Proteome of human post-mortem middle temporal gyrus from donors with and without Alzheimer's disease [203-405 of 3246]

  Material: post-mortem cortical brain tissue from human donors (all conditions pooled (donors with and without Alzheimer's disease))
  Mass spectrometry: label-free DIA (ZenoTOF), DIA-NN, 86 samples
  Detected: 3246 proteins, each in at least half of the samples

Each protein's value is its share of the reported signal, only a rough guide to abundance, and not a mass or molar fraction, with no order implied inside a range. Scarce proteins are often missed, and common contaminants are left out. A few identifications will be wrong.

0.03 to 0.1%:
  4-aminobutyrate aminotransferase, mitochondrial (ABAT) [P80404]
  3-ketoacyl-CoA thiolase, mitochondrial (ACAA2) [P42765]
  Acetyl-CoA acetyltransferase, mitochondrial (ACAT1) [P24752]
  Acyl-coenzyme A thioesterase 13 (ACOT13) [Q9NPJ3]
  Cytosolic acyl coenzyme A thioester hydrolase (ACOT7) [O00154]
  Alpha-actinin-1 (ACTN1) [P12814]
  Beta-centractin (ACTR1B) [P42025]
  Beta-adducin (ADD2) [P35612]
  S-adenosylhomocysteine hydrolase-like protein 1 (AHCYL1) [O43865]
  Albumin (ALB) [P02768]
  Succinate-semialdehyde dehydrogenase, mitochondrial (ALDH5A1) [P51649]
  Methylmalonate-semialdehyde/malonate-semialdehyde dehydrogenase [acylating], mitochondrial (ALDH6A1) [Q02252]
  Annexin A11 (ANXA11) [P50995]
  Annexin A5 (ANXA5) [P08758]
  AP-2 complex subunit alpha-1 (AP2A1) [O95782]
  AP-2 complex subunit beta (AP2B1) [P63010]
  AP-3 complex subunit beta-2 (AP3B2) [Q13367]
  ADP-ribosylation factor 1 (ARF1) [P84077]
  Actin-related protein 2/3 complex subunit 2 (ARPC2) [O15144]
  Actin-related protein 2/3 complex subunit 4 (ARPC4) [P59998]
  Actin-related protein 2/3 complex subunit 5-like protein (ARPC5L) [Q9BPX5]
  ATP synthase F(1) complex subunit epsilon, mitochondrial (ATP5F1E) [P56381]
  ATP synthase F(0) complex subunit f, mitochondrial (ATP5MF) [P56134]
  ATP synthase peripheral stalk subunit b, mitochondrial (ATP5PB) [P24539]
  ATP synthase peripheral stalk subunit F6, mitochondrial (ATP5PF) [P18859]
  V-type proton ATPase 116 kDa subunit a 1 (ATP6V0A1) [Q93050]
  V-type proton ATPase subunit D (ATP6V1D) [Q9Y5K8]
  V-type proton ATPase subunit F (ATP6V1F) [Q16864]
  V-type proton ATPase subunit H (ATP6V1H) [Q9UI12]
  Brevican core protein (BCAN) [Q96GW7]
  Protein bassoon (BSN) [Q9UPA5]
  Cell adhesion molecule 3 (CADM3) [Q8N126]
  Calreticulin (CALR) [P27797]
  Calcium/calmodulin-dependent protein kinase type II subunit delta (CAMK2D) [Q13557]
  Calcium/calmodulin-dependent protein kinase type II subunit gamma (CAMK2G) [Q13555]
  Adenylyl cyclase-associated protein 1 (CAP1) [Q01518]
  T-complex protein 1 subunit beta (CCT2) [P78371]
  T-complex protein 1 subunit gamma (CCT3) [P49368]
  T-complex protein 1 subunit zeta (CCT6A) [P40227]
  T-complex protein 1 subunit theta (CCT8) [P50990]
  CDGSH iron-sulfur domain-containing protein 1 (CISD1) [Q9NZ45]
  Clusterin (CLU) [P10909]
  Cytosolic non-specific dipeptidase (CNDP2) [Q96KP4]
  Coronin-1A (CORO1A) [P31146]
  Cytochrome c oxidase subunit 7C, mitochondrial (COX7C) [P15954]
  Copine-6 (CPNE6) [O95741]
  Quinone oxidoreductase (CRYZ) [Q08257]
  Catenin alpha-2 (CTNNA2) [P26232]
  CYFIP-related Rac1 interactor B (CYRIB) [Q9NUQ9]
  Dynactin subunit 2 (DCTN2) [Q13561]
  N(G),N(G)-dimethylarginine dimethylaminohydrolase 1 (DDAH1) [O94760]
  Dihydrolipoyllysine-residue succinyltransferase component of 2-oxoglutarate dehydrogenase complex, mitochondrial (DLST) [P36957]
  A-type potassium channel modulatory protein DPP6 (DPP6) [P42658]
  Enoyl-CoA hydratase, mitochondrial (ECHS1) [P30084]
  EH domain-containing protein 3 (EHD3) [Q9NZN3]
  Eukaryotic initiation factor 4A-II (EIF4A2) [Q14240]
  Eukaryotic translation initiation factor 5A-1 (EIF5A) [P63241]
  Band 4.1-like protein 1 (EPB41L1) [Q9H4G0]
  Electron transfer flavoprotein subunit alpha, mitochondrial (ETFA) [P13804]
  Fatty acid-binding protein, heart (FABP3) [P05413]
  Neuromodulin (GAP43) [P17677]
  Glutamine amidotransferase-like class 1 domain-containing protein 3, mitochondrial (GATD3) [P0DPI2]
  Rab GDP dissociation inhibitor beta (GDI2) [P50395]
  Glutaminase kidney isoform, mitochondrial (GLS) [O94925]
  Glutamine synthetase (GLUL) [P15104]
  Glia maturation factor beta (GMFB) [P60983]
  Guanine nucleotide-binding protein G(i) subunit alpha-2 (GNAI2) [P04899]
  Guanine nucleotide-binding protein G(q) subunit alpha (GNAQ) [P50148]
  Glycerol-3-phosphate dehydrogenase, mitochondrial (GPD2) [P43304]
  Gelsolin (GSN) [P06396]
  Glutathione S-transferase Mu 3 (GSTM3) [P21266]
  GTP-binding protein 1 (GTPBP1) [O00178]
  Histone H1.0 (H1-0) [P07305]
  Trifunctional enzyme subunit alpha, mitochondrial (HADHA) [P40939]
  Trifunctional enzyme subunit beta, mitochondrial (HADHB) [P55084]
  Hyaluronan and proteoglycan link protein 2 (HAPLN2) [Q9GZV7]
  Hemoglobin subunit delta (HBD) [P02042]
  Heterogeneous nuclear ribonucleoprotein A1 (HNRNPA1) [P09651]
  Heterogeneous nuclear ribonucleoproteins C1/C2 (HNRNPC) [P07910]
  Heterogeneous nuclear ribonucleoprotein D0 (HNRNPD) [Q14103]
  Heterogeneous nuclear ribonucleoprotein H (HNRNPH1) [P31943]
  Heterogeneous nuclear ribonucleoprotein K (HNRNPK) [P61978]
  Heterogeneous nuclear ribonucleoprotein U (HNRNPU) [Q00839]
  Endoplasmin (HSP90B1) [P14625]
  Heat shock 70 kDa protein 12A (HSPA12A) [O43301]
  Endoplasmic reticulum chaperone BiP (HSPA5) [P11021]
  Isocitrate dehydrogenase [NAD] subunit alpha, mitochondrial (IDH3A) [P50213]
  Isocitrate dehydrogenase [NAD] subunit beta, mitochondrial (IDH3B) [O43837]
  Isocitrate dehydrogenase [NAD] subunit gamma, mitochondrial (IDH3G) [P51553]
  Immunoglobulin heavy constant gamma 1 (IGHG1) [P01857]
  Immunoglobulin superfamily member 8 (IGSF8) [Q969P0]
  Lysine--tRNA ligase (KARS1) [Q15046]
  Kelch repeat and BTB domain-containing protein 11 (KBTBD11) [O94819]
  GTPase KRas (KRAS) [P01116]
  La-related protein 1 (LARP1) [Q6PKG0]
  Prelamin-A/C (LMNA) [P02545]
  Microtubule-associated protein 1A (MAP1A) [P78559]
  Microtubule-associated protein 1 light chain 3 alpha (MAP1LC3A) [Q9H492]
  Microtubule-associated protein 2 (MAP2) [P11137]
  Microtubule-associated protein RP/EB family member 3 (MAPRE3) [Q9UPY8]
  Misshapen-like kinase 1 (MINK1) [Q8N4C8]
  Myelin-oligodendrocyte glycoprotein (MOG) [Q16653]
  Moesin (MSN) [P26038]
  Alpha-soluble NSF attachment protein (NAPA) [P54920]
  Neurocan core protein (NCAN) [O14594]
  Neurochondrin (NCDN) [Q9UBB6]
  NADH dehydrogenase [ubiquinone] 1 alpha subcomplex subunit 13 (NDUFA13) [Q9P0J0]
  NADH dehydrogenase [ubiquinone] 1 alpha subcomplex subunit 6 (NDUFA6) [P56556]
  NADH dehydrogenase [ubiquinone] 1 alpha subcomplex subunit 9, mitochondrial (NDUFA9) [Q16795]
  NADH dehydrogenase [ubiquinone] 1 beta subcomplex subunit 4 (NDUFB4) [O95168]
  NADH dehydrogenase [ubiquinone] 1 beta subcomplex subunit 9 (NDUFB9) [Q9Y6M9]
  NADH dehydrogenase [ubiquinone] iron-sulfur protein 2, mitochondrial (NDUFS2) [O75306]
  NADH dehydrogenase [ubiquinone] iron-sulfur protein 3, mitochondrial (NDUFS3) [O75489]
  NADH dehydrogenase [ubiquinone] iron-sulfur protein 4, mitochondrial (NDUFS4) [O43181]
  NADH dehydrogenase [ubiquinone] iron-sulfur protein 5 (NDUFS5) [O43920]
  NADH dehydrogenase [ubiquinone] iron-sulfur protein 8, mitochondrial (NDUFS8) [O00217]
  NADH dehydrogenase [ubiquinone] flavoprotein 1, mitochondrial (NDUFV1) [P49821]
  Neurofascin (NFASC) [O94856]
  Protein NipSnap homolog 1 (NIPSNAP1) [Q9BPW8]
  Protein NipSnap homolog 2 (NIPSNAP2) [O75323]
  Nucleophosmin (NPM1) [P06748]
  Neuroplastin (NPTN) [Q9Y639]
  Neurogranin (NRGN) [Q92686]
  Dynamin-like GTPase OPA1, mitochondrial (OPA1) [O60313]
  Paralemmin-1 (PALM) [O75781]
  Protein piccolo (PCLO) [Q9Y6V0]
  Protein-L-isoaspartate(D-aspartate) O-methyltransferase (PCMT1) [P22061]
  ProSAAS (PCSK1N) [Q9UHG2]
  Protein disulfide-isomerase A3 (PDIA3) [P30101]
  [Pyruvate dehydrogenase (acetyl-transferring)] kinase isozyme 3, mitochondrial (PDK3) [Q15120]
  Pyridoxal kinase (PDXK) [O00764]
  ATP-dependent 6-phosphofructokinase, muscle type (PFKM) [P08237]
  Profilin-1 (PFN1) [P07737]
  Profilin-2 (PFN2) [P35080]
  D-3-phosphoglycerate dehydrogenase (PHGDH) [O43175]
  Phytanoyl-CoA hydroxylase-interacting protein (PHYHIP) [Q92561]
  Peptidyl-prolyl cis-trans isomerase NIMA-interacting 1 (PIN1) [Q13526]
  Phosphatidylinositol 5-phosphate 4-kinase type-2 beta (PIP4K2B) [P78356]
  cAMP-dependent protein kinase type II-beta regulatory subunit (PRKAR2B) [P31323]
  Protein kinase C alpha type (PRKCA) [P17252]
  Proline-rich transmembrane protein 2 (PRRT2) [Q7Z6L0]
  PH and SEC7 domain-containing protein 3 (PSD3) [Q9NYI0]
  Proteasome subunit alpha type-3 (PSMA3) [P25788]
  Serine/threonine-protein phosphatase 2A activator (PTPA) [Q15257]
  Receptor-type tyrosine-protein phosphatase zeta (PTPRZ1) [P23471]
  Transcriptional activator protein Pur-alpha (PURA) [Q00577]
  Ras-related protein Rab-10 (RAB10) [P61026]
  Ras-related protein Rab-1A (RAB1A) [P62820]
  Ras-related protein Rab-27B (RAB27B) [O00194]
  Ras-related protein Rab-3A (RAB3A) [P20336]
  Ras-related protein Rab-6A (RAB6A) [P20340]
  Ras-related protein Rab-7a (RAB7A) [P51149]
  Ras-related protein Ral-A (RALA) [P11233]
  GTP-binding nuclear protein Ran (RAN) [P62826]
  Ras-related protein Rap-1A (RAP1A) [P62834]
  Large ribosomal subunit protein uL11 (RPL12) [P30050]
  Large ribosomal subunit protein eL18 (RPL18) [Q07020]
  Small ribosomal subunit protein eS21 (RPS21) [P63220]
  Protein S100-A1 (S100A1) [P23297]
  Secernin-1 (SCRN1) [Q12765]
  Succinate dehydrogenase [ubiquinone] flavoprotein subunit, mitochondrial (SDHA) [P31040]
  Succinate dehydrogenase [ubiquinone] iron-sulfur subunit, mitochondrial (SDHB) [P21912]
  Septin-2 (SEPTIN2) [Q15019]
  Septin-5 (SEPTIN5) [Q99719]
  Septin-8 (SEPTIN8) [Q92599]
  Septin-9 (SEPTIN9) [Q9UHD8]
  Alpha-1-antitrypsin (SERPINA1) [P01009]
  Sideroflexin-1 (SFXN1) [Q9H9B4]
  NAD-dependent protein deacetylase sirtuin-2 (SIRT2) [Q8IXJ6]
  S-phase kinase-associated protein 1 (SKP1) [P63208]
  ADP/ATP translocase 1 (SLC25A4) [P12235]
  ADP/ATP translocase 3 (SLC25A6) [P12236]
  Clathrin coat assembly protein AP180 (SNAP91) [O60641]
  Superoxide dismutase [Mn], mitochondrial (SOD2) [P04179]
  SRC kinase signaling inhibitor 1 (SRCIN1) [Q9C0H9]
  Sorcin (SRI) [P30626]
  Serine/arginine-rich splicing factor 3 (SRSF3) [P84103]
  Succinate--CoA ligase [ADP-forming] subunit beta, mitochondrial (SUCLA2) [Q9P2R7]
  Succinate--CoA ligase [ADP/GDP-forming] subunit alpha, mitochondrial (SUCLG1) [P53597]
  Transcription elongation factor SPT5 (SUPT5H) [O00267]
  Synaptophysin (SYP) [P08247]
  Transgelin-3 (TAGLN3) [Q9UI15]
  Transaldolase (TALDO1) [P37837]
  T-complex protein 1 subunit alpha (TCP1) [P17987]
  Talin-1 (TLN1) [Q9Y490]
  Tropomodulin-2 (TMOD2) [Q9NZR1]
  Tumor protein D54 (TPD52L2) [O43399]
  Triosephosphate isomerase (TPI1) [P60174]
  Tropomyosin alpha-4 chain (TPM4) [P67936]
  Tripeptidyl-peptidase 1 (TPP1) [O14773]
  Transformer-2 protein homolog beta (TRA2B) [P62995]
  Tubulin alpha-8 chain (TUBA8) [Q9NY65]
  Tubulin beta-1 chain (TUBB1) [Q9H4B7]
  Ubiquitin-like modifier-activating enzyme 1 (UBA1) [P22314]
  UBX domain-containing protein 6 (UBXN6) [Q9BZV1]
  UTP--glucose-1-phosphate uridylyltransferase (UGP2) [Q16851]
  Cytochrome b-c1 complex subunit 7 (UQCRB) [P14927]
  Cytochrome b-c1 complex subunit Rieske, mitochondrial (UQCRFS1) [P47985]
  Ubiquitin carboxyl-terminal hydrolase 5 (USP5) [P45974]
  Vesicle-associated membrane protein 2 (VAMP2) [P63027]
  Transitional endoplasmic reticulum ATPase (VCP) [P55072]
  Non-selective voltage-gated ion channel VDAC1 (VDAC1) [P21796]
  WD repeat-containing protein 1 (WDR1) [O75083]